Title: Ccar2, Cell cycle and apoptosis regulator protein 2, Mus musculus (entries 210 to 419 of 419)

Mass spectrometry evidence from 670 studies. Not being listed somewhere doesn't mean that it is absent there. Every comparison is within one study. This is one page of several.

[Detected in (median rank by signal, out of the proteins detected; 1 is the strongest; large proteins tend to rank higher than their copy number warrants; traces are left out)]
  circle of Willis	no. 1600 of 4000 (1 study)
  pelvis	no. 2000 of 6100 (1 study)
  Hoxb8-derived neutrophils	no. 1600 of 3900 (1 study)
  kidney	no. 2000 of 5800 (20 studies, middle half 1700 to 2300)
  cerebral microvessels	no. 1300 of 2300 (1 study)
  paw skin	no. 2200 of 6900 (2 studies, 1900 to 2500)
  embryonic stem cells	no. 1900 of 5000 (23 studies, middle half 1500 to 2400)
  pancreatic cancer cells	no. 2300 of 7100 (1 study)
  granulosa cells	no. 1500 of 3200 (1 study)
  CT26 cells	no. 1300 of 2100 (1 study)
  small intestine epithelium	no. 1800 of 4200 (2 studies, 1100 to 2500)
  brainstem	no. 1900 of 5000 (2 studies, 1800 to 2100)
  cortex	no. 2000 of 5400 (2 studies, 1600 to 2400)
  tibialis anterior muscle	no. 1500 of 3000 (1 study)
  hippocampal slice culture	no. 1200 of 1800 (1 study)
  pancreas	no. 2400 of 7400 (2 studies, 2300 to 2600)
  subcutaneous adipose tissue	no. 2200 of 6200 (2 studies, 2100 to 2400)
  C2C12 myoblasts	no. 1200 of 1700 (1 study)
  Hoxb8-derived macrophages	no. 2000 of 5100 (2 studies)
  C2C12 myotubes	no. 1700 of 3800 (3 studies, 1300 to 2300)
  tendon	no. 1700 of 3600 (1 study)
  liver	no. 2100 of 5300 (64 studies, middle half 1600 to 2600)
  heart left ventricle	no. 1900 of 4600 (4 studies, 1600 to 2500)
  lung tumor-derived cells	no. 1200 of 1800 (1 study)
  synovial fluid cells	no. 1600 of 3100 (1 study)
  visceral adipose tissue	no. 2300 of 6300 (2 studies, 2100 to 2600)
  Y1 cells	no. 1700 of 3400 (1 study)
  cortico-hippocampal neurons	no. 1800 of 3800 (1 study)
  mammary tumor cells	no. 1500 of 2800 (2 studies, 1400 to 1700)
  skin	no. 1500 of 2600 (4 studies, 920 to 2000)
  NIH-3T3 cells	no. 2200 of 5700 (5 studies, 1000 to 3300)
  alveolar macrophages	no. 1900 of 4000 (1 study)
  J774A.1 cells	no. 2300 of 5900 (1 study)
  CLU177 cells	no. 1900 of 4100 (1 study)
  heart	no. 2100 of 4700 (17 studies, middle half 1800 to 2800)
  cultured microglia	no. 2600 of 7000 (1 study)
  medial prefrontal cortex	no. 1500 of 2400 (1 study)
  pancreatic cancer organoids	no. 2200 of 5100 (1 study)
  intestinal crypts	no. 1900 of 3800 (2 studies, 1800 to 2000)
  right atrium	no. 2300 of 5500 (2 studies, 2200 to 2400)
  corpus callosum	no. 2200 of 5100 (2 studies, 1800 to 2700)
  Pfa1 cells	no. 2000 of 4100 (1 study)
  adipose tissue	no. 2500 of 6500 (1 study)
  lymph node fibroblastic reticular cells	no. 1700 of 2800 (1 study)
  calvarial osteoblasts	no. 2200 of 4800 (1 study)
  gonadal adipose tissue	no. 2500 of 6400 (1 study)
  nucleus pulposus	no. 2100 of 4300 (1 study)
  subcutaneous white adipose tissue	no. 2500 of 6100 (3 studies, 2500 to 2700)
  ventral tegmental area	no. 1800 of 3200 (1 study)
  sciatic nerve	no. 2600 of 6700 (4 studies, 1200 to 3600)
  calvaria	no. 2200 of 4600 (1 study)
  left atrium	no. 2400 of 5300 (2 studies, 2300 to 2400)
  small intestine	no. 2600 of 6000 (2 studies, 2000 to 3100)
  LM3 cells	no. 2500 of 5800 (1 study)
  epididymal white adipose tissue	no. 2600 of 5500 (4 studies, 1500 to 2900)
  left ventricle	no. 2500 of 4900 (3 studies, 2200 to 2700)
  pericytes	no. 2500 of 5000 (1 study)
  bone marrow-derived dendritic cells	no. 2000 of 3200 (1 study)
  Hepa 1-6 cells	no. 3100 of 7800 (1 study)
  gonadal white adipocytes	no. 3100 of 7600 (1 study)
  spinal cord	no. 2100 of 3400 (4 studies, 1900 to 2200)
  thoracic aorta	no. 3200 of 7900 (1 study)
  cardiomyocytes	no. 2800 of 5800 (2 studies, 1900 to 3600)
  skeletal muscle	no. 2800 of 5600 (4 studies, 1400 to 3200)
  brown adipose tissue	no. 2900 of 6000 (5 studies, 1500 to 3600)
  aorta	no. 2500 of 4600 (2 studies, 2500 to 2600)
  primary hepatocytes	no. 2600 of 4900 (2 studies, 2200 to 3100)
  right ventricle	no. 2700 of 4900 (2 studies, 2600 to 2700)
  soleus muscle	no. 2700 of 5000 (2 studies, 2100 to 3300)
  blastocyst	no. 2600 of 4300 (2 studies, 2400 to 2800)
  kidney tubules	no. 3200 of 6100 (2 studies, 2200 to 4200)
  NCU10K cells	no. 2500 of 3600 (1 study)
  small cell lung cancer cells	no. 3200 of 5700 (1 study)
  cultured hippocampal neurons	no. 2900 of 4400 (1 study)
  sperm	no. 3000 of 4700 (2 studies, 2500 to 3600)
  mini-oocytes	no. 3400 of 6000 (1 study)

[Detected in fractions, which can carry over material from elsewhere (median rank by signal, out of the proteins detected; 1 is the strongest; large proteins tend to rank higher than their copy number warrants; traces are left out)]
  brain, nucleus	no. 140 of 3100 (1 study)
  pachytene/diplotene/diakinesis spermatocytes, chromatin	no. 120 of 2000 (1 study)
  C2C12 cells, nucleus	no. 250 of 5800 (1 study)
  early differentiated embryonic stem cells, chromatin	no. 280 of 4200 (1 study)
  liver, nucleus	no. 270 of 2800 (1 study)
  epiblast stem cells, chromatin	no. 340 of 4000 (1 study)
  retina outer nuclear layer, outer nuclear layer	no. 410 of 3200 (1 study)
  pancreas, soluble fraction	no. 480 of 4000 (1 study)
  brain, pericentric heterochromatin	no. 430 of 2800 (1 study)
  embryonic fibroblasts, chromatin gradient fraction 4	no. 380 of 1900 (1 study)
  neocortex, 80S ribosomes	no. 430 of 2200 (1 study)
  embryonic stem cells, chromatin	no. 570 of 3500 (5 studies, 350 to 1100)
  mesothelial cells, membranes	no. 810 of 6000 (1 study)
  cerebral cortex, cytosol	no. 950 of 8200 (1 study)
  pluripotent stem cells, chromatin	no. 780 of 5600 (1 study)
  cortical neurons, membranes	no. 480 of 1900 (1 study)
  hippocampus, cytosol	no. 1100 of 7800 (1 study)
  SCLC cells, extracellular vesicles	no. 590 of 2300 (1 study)
  iKras PDAC cells, RNA-bound proteins (OOPS interface)	no. 640 of 2200 (1 study)
  bone marrow, cytoplasm	no. 1200 of 7300 (1 study)
  mesothelial cells, cytosol	no. 940 of 4200 (1 study)
  small intestinal epithelial cells, membranes	no. 1200 of 6400 (1 study)
  embryonic stem cells, nucleus	no. 1000 of 4200 (1 study)
  liver, post-nuclear supernatant	no. 1100 of 3800 (1 study)
  bone marrow neutrophils, neutrophil extracellular traps	no. 1200 of 4600 (1 study)
  heart left ventricle, soluble fraction	no. 1300 of 5500 (1 study)
  retina, membranes	no. 1200 of 4200 (1 study)
  MH-S cells, extracellular vesicles	no. 1200 of 4300 (1 study)
  liver, nuclear extract	no. 1500 of 6500 (1 study)
  brown adipose tissue, mitochondria	no. 1300 of 4300 (1 study)
  cortical neuron soma, soma	no. 1500 of 5800 (1 study)
  stem cells, chromatin	no. 1400 of 4600 (1 study)
  bone marrow, membranes	no. 2000 of 8500 (1 study)
  lung, nuclear extract	no. 2000 of 7400 (1 study)
  cerebral cortex, synaptoneurosomes	no. 2200 of 8600 (1 study)

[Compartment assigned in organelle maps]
  nucleus	liver

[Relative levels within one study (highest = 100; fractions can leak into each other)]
  glomerular endothelial cells 100, mesangial cells 76, podocytes 45
  brain nucleus 100, liver nucleus 55, brain pericentric heterochromatin 29, liver pericentric heterochromatin 10
  microglia 100, cultured microglia 22, BV-2 cells 21
  brain 100, spleen 82, bone marrow 81, lung 72, down to heart 23
  dorsal spinal cord 100, dorsal root ganglion 83, paw skin 60, sciatic nerve 34
  fractions of neural stem cells: nucleus 100, cytosol 44, whole 42
  olfactory bulb 100, cerebellum 96, hippocampus 75, frontal cortex 74, down to striatum 49

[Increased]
  blastocysts from C57BL/6J female x PWK/PhJ male mice, cultured in vitro from 8-cell embryos vs full-grown oocytes of C57BL/6J female mice; blastocyst vs full-grown oocyte: quantified only in Blastocyst (n=2)
  mouse embryonic stem cell-derived gastruloids; 120 h vs 0 h: 2.1x (n=3)
  mouse embryonic stem cell-derived gastruloids; 96 h vs 0 h: 1.9x (n=3)
  kidney of adult mice; unilateral ureteral obstruction vs sham operation: 4.2x (n=5)
  liver of BALB/c nude mice; SEKI melanoma xenograft cachexia vs tumour-free controls, females: 1.7x (n=2)
  liver of BALB/c nude mice; SEKI melanoma xenograft cachexia vs tumour-free controls, males: 1.6x (n=2)
  mouse MH22a hepatoma cells; tirapazamine-resistant subline (kept in 5 µM tirapazamine) vs parental line: 1.4x (n=3)
  primary hepatocytes isolated from liver of adult male C57BL/6NTac mice and 2D-cultured vs liver of adult male C57BL/6NTac mice; 24 h 2D culture of primary hepatocytes vs whole liver: quantified only in Cultured 24 h (n=8)
  sorted male germ cells from mouse testis; early pachytene vs zygotene spermatocytes: 1.6x (n=3)

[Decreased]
  primary B cells from mouse lymph nodes, activated in culture; LPS + IL-4 stimulation vs naive: 1.8x (n=3)
  primary B cells from mouse lymph nodes; activated vs naive: 2x (n=3)
  CD19+ B cells sorted from lymph nodes of adult C57BL/6 mice; LPS and IL-4 (24 h) vs naive: 1.6x (n=3)
  B cells purified from lymph nodes of adult C57BL/6 mice; anti-CD40 + IL-4 (40 h) vs naive: 1.7x (n=3)
  B cells purified from lymph nodes of adult C57BL/6 mice; anti-IgM (40 h) vs naive: 1.9x (n=3)
  B cells purified from lymph nodes of adult C57BL/6 mice; anti-IgM + anti-CD40 (40 h) vs naive: 1.8x (n=3)
  B cells purified from lymph nodes of adult C57BL/6 mice; anti-IgM + anti-CD40 + IL-4 (40 h) vs naive: 2.1x (n=3)
  B cells purified from lymph nodes of adult C57BL/6 mice; anti-IgM + IL-4 (40 h) vs naive: 2.1x (n=3)
  CD8+ T cells from wild-type mice; CD3/CD28 stimulation for 48 h vs not stimulated, Foxk1 knockout: 2.4x (n=4)
  EpCAM+ colonic epithelial cells sorted from distal colon of C57BL/6 mice; CRM12 C. rodentium-attached cells (6 dpi) vs uninfected: 1.4x (n=3)
  kidney of C57BL/6J mice; 4 weeks vs 1 week of age: 1.9x (n=10)
  Slc33a1 knockout KPK mouse lung cancer cells; Slc33a1 knockout with empty vector vs Slc33a1 cDNA add-back: 1.5x (n=3)
  cultured primary mouse mast cells; IgE and IL-4 vs untreated: 1.6x (n=4)
  oocytes isolated from mouse ovaries; postnatal day 5 vs day 2: 3.2x (n=6)
  oocytes isolated from mouse ovaries; postnatal day 10 vs day 5: 1.7x (n=6)
  pancreatic islets of female mice; beta-cell Vps41 knockout vs floxed control: 1.5x (n=3)
  testis of six-week-old male C57 mice; NHWD870 (4 mg/kg, 3 weeks) vs untreated: 1.3x (n=3)

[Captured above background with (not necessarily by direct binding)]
  alpha-TC1.6 mouse pancreatic alpha cells; SMNDC1 pull-down vs control pull-down: quantified only in SMNDC1 IP (n=2)
  beta-TC3 mouse pancreatic beta cells; SMNDC1 pull-down vs control pull-down: quantified only in SMNDC1 IP (n=2)
  biotin-poly-dG (15-mer) pull-downs from brain lysate of 16-week-old C57BL/6J mice vs biotin-poly-dA (15-mer) pull-downs from brain lysate of 16-week-old C57BL/6J mice; poly-dG pull-down vs poly-dA pull-down: quantified only in poly-dG (n=2)
  RNA-bound peptides from brain cells of 12-week-old wild-type and R6/2 Huntington's disease model mice; UV cross-linked vs non-cross-linked, wild type: 6.5x (n=5)
  RNA-bound peptides from brain cells of 12-week-old wild-type and R6/2 Huntington's disease model mice; UV cross-linked vs non-cross-linked, R6/2 model: 12x (n=5)
  pull-downs with anti-gephyrin or control binders from cortex and hippocampus lysates of adult C57BL/6J mice; anti-gephyrin DARPin-hFc 27G2 pull-down vs control DARPin E3_5-hFc pull-down: quantified only in DARPin 27G2 (n=3, technical repeats)
  GFP-trap pull-downs from mouse CAD cells; GFP-Eps8-deltaBUN pull-down vs GFP alone, both DMSO: quantified only in Eps8-dBUN DMSO (n=5)
  anti-mCherry immunoprecipitates from lentivirally transduced primary cortical neurons of mouse embryos cultured in vitro; β17-mCherry pull-down vs mCherry alone: 2.8x (n=4)
  anti-FLAG pull-downs from Atg7 knockout mouse embryonic fibroblasts; ATG7(2) pull-down vs empty vector pull-down: quantified only in ATG7(2) bait (n=3)
  immunoprecipitates from liver nuclear extracts of mice; anti-PER2 immunoprecipitation vs IgG control, wild-type extract: 2.4x (n=2)
  co-immunoprecipitations from mouse N2A cells expressing HA-tagged human SFPQ variants or empty vector; wild-type SFPQ pull-down vs empty vector: 5.4x (n=4)
  co-immunoprecipitations from mouse N2A cells expressing HA-tagged human SFPQ variants or empty vector; altSFPQ pull-down vs empty vector: 4.2x (n=4)
  co-immunoprecipitations from mouse N2A cells expressing HA-tagged human SFPQ variants or empty vector; NLS-truncated SFPQ pull-down vs empty vector: 4.3x (n=4)
  co-immunoprecipitations from mouse N2A cells expressing HA-tagged human SFPQ variants or empty vector; wild-type SFPQ pull-down vs empty vector, both under oxidative stress: 2.4x (n=4); this study has 2 more such comparisons
  streptavidin pull-downs of biotinylated proteins from S-phase synchronized mouse NIH3T3 cells; POLE3-TurboID pull-down vs control: quantified only in POLE3 (n=2)

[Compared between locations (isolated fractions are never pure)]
  Mus musculus; GFP-positive interneurons vs GFP-negative cells, both from sham mice: 1.6x higher (n=6)
  Mus musculus; GFP-positive interneurons vs GFP-negative cells, both sham: 2x higher (n=6)
  Mus musculus; cTECs vs mTECs: 1.3x lower (n=3)
  Mus musculus; dentate gyrus granule cells vs CA pyramidal cells: 2.5x higher (n=2)
  FACS-sorted cells from mouse embryonic stem cell-derived gastruloids; BFP-positive vs reporter-negative cells: 1.6x lower (n=3)
  Mus musculus; kidney vs brain: 1.6x lower (n=2)
  Mus musculus; kidney vs brain: 1.4x lower (n=2)
  Mus musculus nuclear extract; kidney vs liver, ZT4: 2.1x lower (n=3)
  Mus musculus; liver vs brain: 1.6x lower (n=2)
  Mus musculus liver; pericentric heterochromatin vs whole nuclei, liver: 4.9x lower (n=3)
  Mus musculus; liver vs brain: 1.7x lower (n=2)
  mouse neural stem cells; nucleus vs whole cell input: 2.4x higher (n=4)
  mouse neural stem cells; nucleus vs cytosol: 2.2x higher (n=4)
  Mus musculus; sorted mast cells vs total peritoneal exudate cells: 1.8x higher (n=6)
  Mus musculus; podocytes vs endothelial cells: 2x lower (n=5)
  Mus musculus; preCFU-E vs preMegE, both wild type: 1.6x lower (n=3)
  Mus musculus; outer nuclear layer vs photoreceptor segments, in control mice: 14x higher (n=6)
  heart tissue of mice; right atrium vs right ventricle: 1.9x higher (n=3)
  Mus musculus T-cell blasts; TIS vs parental cell lysate: 21x lower (n=3)
  Mus musculus T-cell blasts; exosomes vs parental cell lysate: 15x lower (n=3)
  Mus musculus T-cell blasts; TIS vs parental cell lysate: 10x lower (n=3)
  Mus musculus T-cell blasts; exosomes vs parental cell lysate: 3.3x lower (n=3)
  Mus musculus T-cell blasts; CD8+ vs CD4+ T-cell blast lysate: 1.6x lower (n=3)
  soleus muscle of mice, dissected into parts; tendon vs central muscle: 2.2x higher (n=4)
  soleus muscle of mice, dissected into parts; tendon vs muscle-tendon junction: 3.4x higher (n=4)
  Mus musculus; thymus vs spleen: 1.6x higher (n=3)

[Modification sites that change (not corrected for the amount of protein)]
  S124 phosphorylation (Q8VDP4): 3T3-L1 adipocytes differentiated in culture from fibroblasts; BCNU and auranofin (2 h) vs untreated, both stimulated with insulin: 5.6x higher (n=4)
  S124 phosphorylation (Q8VDP4): mouse 3T3-L1 adipocytes differentiated in culture; insulin (100 nM, 10 min) vs no insulin, in control cells: 11x higher (n=6)
  S124 phosphorylation (Q8VDP4): mouse 3T3-L1 adipocytes differentiated in culture; insulin (100 nM, 10 min) vs no insulin, in dexamethasone-treated cells: 17x higher (n=4)
  S124 phosphorylation (Q8VDP4): mouse 3T3-L1 adipocytes differentiated in culture; insulin (100 nM, 10 min) vs no insulin, in TNF-treated cells: 3x higher (n=4)
  S124 phosphorylation (Q8VDP4): mouse 3T3-L1 adipocytes differentiated in culture; insulin (100 nM, 10 min) vs no insulin, in MPQ-treated cells: 9.3x higher (n=4); this study has 4 more such comparisons
  S124 phosphorylation (Q8VDP4): mouse Ba/F3 pro-B cells expressing JAK2; EPO vs untreated, wild-type JAK2: 1.9x higher (n=4)
  S124 phosphorylation (Q8VDP4): mouse Ba/F3 pro-B cells expressing JAK2; ruxolitinib and EPO vs EPO alone, wild-type JAK2: 4.1x lower (n=4)
  S222 phosphorylation (Q8VDP4): mouse Ba/F3 pro-B cells expressing JAK2; EPO vs untreated, wild-type JAK2: 2.1x higher (n=4)
  S222 phosphorylation (Q8VDP4): mouse Ba/F3 pro-B cells expressing JAK2; ruxolitinib and EPO vs EPO alone, wild-type JAK2: 1.8x lower (n=4)
  S222 phosphorylation (Q8VDP4): mouse Ba/F3 pro-B cells expressing JAK2 V617F; Ybx1 shRNA knockdown vs non-targeting shRNA: 1.6x lower (n=4)
  S298 phosphorylation (Q8VDP4): ULK1/ULK2 double knockout mouse embryonic fibroblasts; HBSS starvation (1 h) vs fed DMEM, in ULK1-re-expressing cells: 1.6x lower (n=5)
  S458 phosphorylation (Q8VDP4): mouse Ba/F3 pro-B cells expressing JAK2 V617F; Ybx1 shRNA knockdown vs non-targeting shRNA: 1.5x higher (n=4)
  S568 phosphorylation (Q8VDP4): mouse Ba/F3 cells expressing FLT3-ITD with the insertion in the juxtamembrane domain; quizartinib (24 h) vs untreated: 2.5x higher (n=4)
  S610 phosphorylation (Q8VDP4): mouse Ba/F3 pro-B cells expressing JAK2; JAK2 V617F vs wild-type JAK2, both untreated: quantified only in V617F untreated (n=4)
  S610 phosphorylation (Q8VDP4): mouse Ba/F3 pro-B cells expressing JAK2 V617F; Ybx1 shRNA knockdown vs non-targeting shRNA: 1.9x higher (n=4)
  S612 phosphorylation (Q8VDP4): mouse 3T3-L1 adipocytes differentiated in culture; dexamethasone vs untreated, both unstimulated: 1.5x lower (n=4)
  S612 phosphorylation (Q8VDP4): mouse Ba/F3 pro-B cells expressing JAK2; JAK2 V617F vs wild-type JAK2, both untreated: 2.2x higher (n=4)
  S625 phosphorylation (Q8VDP4): hippocampus of adult male C57BL/6N mice; pilocarpine-induced status epilepticus vs mock treatment, both 4 h after, diazepam given to both: 3.3x higher (n=4)
  S625 phosphorylation (Q8VDP4): hippocampus of adult male C57BL/6N mice; pilocarpine-induced status epilepticus vs mock treatment, both 24 h after, diazepam given to both: 1.6x higher (n=4)
  S625 and/or S626 phosphorylation (Q8VDP4): quiescent primary lung fibroblasts from mice, grown to confluence in culture; 32 °C vs 37 °C, both in 350 mOsm/l medium: 2x lower (n=2)
  S626 phosphorylation (Q8VDP4): mouse Ba/F3 cells expressing FLT3-ITD with the insertion in the juxtamembrane domain; quizartinib (24 h) vs untreated: 2.2x higher (n=4)
  S674 phosphorylation (Q8VDP4): mouse Ba/F3 pro-B cells expressing JAK2; JAK2 V617F vs wild-type JAK2, both untreated: quantified only in WT untreated (n=4)
  S674 phosphorylation (Q8VDP4): mouse Ba/F3 pro-B cells expressing JAK2; ruxolitinib and EPO vs EPO alone, wild-type JAK2: 2.2x lower (n=4)
  S677 and/or S680 phosphorylation (Q8VDP4): mouse embryonic stem cells (E14TG2a) differentiated towards epiblast-like cells; 72 h of epiblast-like cell induction vs untreated: 4x lower (n=4)